LTE4

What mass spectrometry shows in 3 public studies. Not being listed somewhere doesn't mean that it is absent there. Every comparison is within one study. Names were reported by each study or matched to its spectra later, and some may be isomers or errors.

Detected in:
• blood plasma (Homo sapiens); 2 studies
• urine (Homo sapiens); 1 study

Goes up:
• cirrhosis vs normal liver, in urine of adult patients undergoing surgery: 6.2× (n=20)